PADG_00080 (Eukaryotic translation initiation factor 3 subunit D) in Paracoccidioides brasiliensis

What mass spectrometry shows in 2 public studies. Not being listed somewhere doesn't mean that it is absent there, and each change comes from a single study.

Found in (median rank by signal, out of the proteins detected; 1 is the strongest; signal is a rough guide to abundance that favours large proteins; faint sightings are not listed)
- yeast cells	#260 of 1200 (1 study)
- cultured cells	#400 of 1800 (1 study)

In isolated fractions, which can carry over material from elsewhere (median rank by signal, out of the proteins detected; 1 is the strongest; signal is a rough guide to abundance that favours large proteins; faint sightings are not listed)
- cultured cells, extracellular vesicles	#180 of 660 (1 study)